Caenorhabditis elegans tomm-70 (Mitochondrial import receptor subunit tomm-70) [Q02335]

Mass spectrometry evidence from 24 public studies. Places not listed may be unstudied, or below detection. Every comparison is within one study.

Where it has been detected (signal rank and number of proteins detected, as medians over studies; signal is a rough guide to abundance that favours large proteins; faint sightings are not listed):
young adult | #640 of 5200 (2 studies, 490 to 790)
whole animal | #1100 of 5000 (3 studies, 780 to 1700)
larva | #910 of 3300 (1 study)
L4 larva | #1000 of 3800 (2 studies, 960 to 1000)
intestine | #830 of 2100 (1 study)
whole organism | #1200 of 4100 (6 studies, 910 to 2000)
gonad | #1100 of 2500 (1 study)
whole body | #1500 of 5200 (6 studies, 980 to 2300)
gravid adult | #1300 of 3400 (1 study)
dauer larva | #1400 of 3100 (1 study)

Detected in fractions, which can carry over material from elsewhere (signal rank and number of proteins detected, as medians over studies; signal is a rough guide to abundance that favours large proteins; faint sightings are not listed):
whole animal, polysomes | #420 of 2900 (1 study)
L4 larva, mitochondria | #740 of 5900 (1 study)
whole animal, insoluble fraction | #750 of 3900 (1 study)

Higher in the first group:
whole daf-2(e1370) mutant Caenorhabditis elegans larvae | L3 larvae (exiting dauer) vs dauer larvae | 2.8x (n=3)

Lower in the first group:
single whole adult Caenorhabditis elegans worms | adult day 5 vs adult day 1 | 1.8x (n=11)
insoluble protein aggregates from Caenorhabditis elegans | day 6 vs day 0, wild type | 1.9x (n=3)
soluble fraction of lysate from non-synchronized hsp-17 deletion Caenorhabditis elegans heated at 37 °C | added Sip1 vs no added chaperone | 2x (n=4)
whole adult C. elegans worms | day 5 vs day 1 of adulthood, wild type | 1.5x (n=4)
whole adult C. elegans worms | day 15 vs day 1 of adulthood, wild type | 1.8x (n=4)

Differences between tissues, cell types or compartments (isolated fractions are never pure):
Caenorhabditis elegans | gonad vs intestine, tissue pooled from five worms | 1.8x lower (n=4)
Caenorhabditis elegans | gonad vs intestine | 1.8x lower (n=3)